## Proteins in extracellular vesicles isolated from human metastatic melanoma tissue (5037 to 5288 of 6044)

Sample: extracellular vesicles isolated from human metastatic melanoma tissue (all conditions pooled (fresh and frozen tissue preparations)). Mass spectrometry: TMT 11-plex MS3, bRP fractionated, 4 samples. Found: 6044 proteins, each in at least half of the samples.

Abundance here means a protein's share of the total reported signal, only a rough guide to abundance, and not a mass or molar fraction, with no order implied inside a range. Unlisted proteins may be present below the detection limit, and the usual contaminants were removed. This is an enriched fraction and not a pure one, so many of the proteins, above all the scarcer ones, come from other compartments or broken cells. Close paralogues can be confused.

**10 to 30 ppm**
Gene,Protein id
AAMP,Q13685
AASDHPPT,Q9NRN7
ABCA2,Q9BZC7
ABCG1,P45844
ABHD15,Q6UXT9
ACSL6,Q9UKU0
ADCY7,P51828
ADD2,P35612
AGO3,Q9H9G7
AKAP10,O43572
ANKHD1,Q8IWZ3
ANKMY2,Q8IV38
ANKRD22,Q5VYY1
AP4B1,Q9Y6B7
AP4E1,Q9UPM8
AP5S1,Q9NUS5
APOBEC3B,Q9UH17
APTX,Q7Z2E3
AREL1,O15033
ARFRP1,Q13795
ARHGAP15,Q53QZ3
ARL3,P36405
ARL8A,Q96BM9
ARRB2,P32121
ASAP3,Q8TDY4
ASPSCR1,Q9BZE9
ATG16L1,Q676U5
ATG2A,Q2TAZ0
ATG4B,Q9Y4P1
ATP10D,Q9P241
ATP6V1G1,O75348
ATXN2L,Q8WWM7
ATXN3,P54252
B4GALT3,O60512
BAK1,Q16611
BOLA2,Q9H3K6
C11orf96,Q7Z7L8
C1orf198,Q9H425
C4A,P0C0L4
CACTIN,Q8WUQ7
CALHM5,Q8N5C1
CD163L1,Q9NR16
CD300A,Q9UGN4
CDA,P32320
CDCA3,Q99618
CDKN2AIP,Q9NXV6
CDKN2B,P42772
CHD1,O14646
CHIT1,Q13231
CHST13,Q8NET6
CLNS1A,P54105
COX18,Q8N8Q8
CRYL1,Q9Y2S2
CSF1R,P07333
CSNK1G1,Q9HCP0
CTDP1,Q9Y5B0
CYP4F3,Q08477
CYP7B1,O75881
DBR1,Q9UK59
DCAF7,P61962
DDRGK1,Q96HY6
DDX20,Q9UHI6
DDX4,Q9NQI0
DENND10,Q8TCE6
DENND4B,O75064
DGKA,P23743
DGKQ,P52824
DHX33,Q9H6R0
DNAAF10,Q96MX6
DNAJB9,Q9UBS3
DNAJC30,Q96LL9
DNASE1L1,P49184
DNM1,Q05193
ECSIT,Q9BQ95
EEF1A2,Q05639
EMC9,Q9Y3B6
ENO2,P09104
ENTPD7,Q9NQZ7
EP400,Q96L91
EPHB2,P29323
ERCC6L,Q2NKX8
FAH,P16930
FAM98B,Q52LJ0
FCGR1BP,Q92637
FCN2,Q15485
FGD4,Q96M96
FMO1,Q01740
FNBP1L,Q5T0N5
GIGYF1,O75420
GNA12,Q03113
GRK3,P35626
GTF2H2,Q13888
GZF1,Q9H116
HDAC3,O15379
HEBP2,Q9Y5Z4
HIKESHI,Q53FT3
HINT3,Q9NQE9
HMGCS1,Q01581
HPF1,Q9NWY4
HYCC1,Q9BYI3
IFIT2,P09913
IFT27,Q9BW83
IGFBP2,P18065
IGHV1-2,P23083
IGKV4-1,P06312
IGLV3-21,P80748
INA,Q16352
INPP5B,P32019
ITGA11,Q9UKX5
ITPK1,Q13572
IVNS1ABP,Q9Y6Y0
KIF1A,Q12756
KIFBP,Q96EK5
LAGE3,Q14657
LAMTOR3,Q9UHA4
LENG9,Q96B70
LILRB4,Q8NHJ6
LMBR1,Q8WVP7
LUZP1,Q86V48
MAD1L1,Q9Y6D9
MAP1A,P78559
MAP2K6,P52564
MAP3K11,Q16584
MAP4K3,Q8IVH8
MCTP2,Q6DN12
MED12,Q93074
MED20,Q9H944
MED22,Q15528
MED4,Q9NPJ6
METTL1,Q9UBP6
METTL14,Q9HCE5
MGAT5B,Q3V5L5
MGME1,Q9BQP7
MIEN1,Q9BRT3
MIGA1,Q8NAN2
MINDY1,Q8N5J2
MPV17L2,Q567V2
MRPS11,P82912
MTMR14,Q8NCE2
MTRR,Q9UBK8
MVB12A,Q96EY5
MVD,P53602
MXRA8,Q9BRK3
MYCBP,Q99417
MYLK,Q15746
MZB1,Q8WU39
NAA16,Q6N069
NAAA,Q02083
NAV2,Q8IVL1
NCCRP1,Q6ZVX7
NCKIPSD,Q9NZQ3
NDFIP2,Q9NV92
NDRG2,Q9UN36
NEDD4,P46934
NOP14,P78316
NOTCH1,P46531
NTAN1,Q96AB6
NTMT1,Q9BV86
NUDT1,P36639
NUMA1,Q14980
NXN,Q6DKJ4
P3H2,Q8IVL5
PADI2,Q9Y2J8
PAF1,Q8N7H5
PAK3,O75914
PALS1,Q8N3R9
PCBD2,Q9H0N5
PCSK2,P16519
PCTP,Q9UKL6
PFDN5,Q99471
PIK3AP1,Q6ZUJ8
PIK3R2,O00459
PIP5K1C,O60331
PLS1,Q14651
PNMA8A,Q86V59
PODN,Q7Z5L7
POLR1F,Q3B726
POP7,O75817
PPFIA4,O75335
PPP2CA,P67775
PRDM10,Q9NQV6
PRUNE1,Q86TP1
PSMB10,P40306
QKI,Q96PU8
RECK,O95980
RETREG2,Q8NC44
REXO4,Q9GZR2
RIDA,P52758
RING1,Q06587
RIOX1,Q9H6W3
RNF130,Q86XS8
RPP40,O75818
RTF1,Q92541
RXRB,P28702
SAP30BP,Q9UHR5
SCAMP5,Q8TAC9
SDK1,Q7Z5N4
SEH1L,Q96EE3
SEMA6A,Q9H2E6
SEPTIN6,Q14141
SERPINA5,P05154
SIRT2,Q8IXJ6
SLC29A3,Q9BZD2
SLC39A1,Q9NY26
SLIT2,O94813
SLPI,P03973
SMAD5,Q99717
SMPD1,P17405
SPATS2L,Q9NUQ6
SRSF2,Q01130
STAT5B,P51692
STX10,O60499
SYNE1,Q8NF91
TAF1L,Q8IZX4
TAF9B,Q9HBM6
TARBP1,Q13395
TARBP2,Q15633
TCTN1,Q2MV58
TDP2,O95551
TENT4B,Q8NDF8
TFCP2,Q12800
TMEM263,Q8WUH6
TNS2,Q63HR2
TPM2,P07951
TRIM27,P14373
TTC21B,Q7Z4L5
TTC8,Q8TAM2
TUBB2A,Q13885
UBE2Z,Q9H832
UBE3B,Q7Z3V4
UBQLN4,Q9NRR5
UCKL1,Q9NWZ5
UNC119B,A6NIH7
UNC13B,O14795
UROD,P06132
USP12,O75317
USP40,Q9NVE5
USP46,P62068
UXT,Q9UBK9
VIRMA,Q69YN4
VPS37C,A5D8V6
VWA1,Q6PCB0
WAPL,Q7Z5K2
WASH6P,Q9NQA3
YY1,P25490
ZMYM1,Q5SVZ6
ZNF225,Q9UK10
ZNF316,A6NFI3
ZNF326,Q5BKZ1
ZNF362,Q5T0B9
ZNF579,Q8NAF0
ZWILCH,Q9H900